Polymer-forming cytoskeletal protein (PA0664) in Pseudomonas aeruginosa

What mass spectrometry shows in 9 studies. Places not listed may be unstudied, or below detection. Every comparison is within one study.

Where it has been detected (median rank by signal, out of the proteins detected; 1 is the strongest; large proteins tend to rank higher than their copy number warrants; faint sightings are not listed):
• intracellular in epithelial cells (Pseudomonas aeruginosa with Homo sapiens) — no. 1400 of 4200 (1 study)
• cultured cells — no. 1500 of 3100 (8 studies, middle half 1400 to 2000)
• cultured cells (Pseudomonas aeruginosa with Pseudomonas phage phiKZ) — no. 1700 of 3000 (2 studies, 1500 to 1800)

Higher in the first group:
• hydrogen peroxide (2 h) vs untreated 2 h control [Pseudomonas aeruginosa clinical isolate LESB58 grown in cation-adjusted Mueller-Hinton broth]: 1.5-fold (n=4)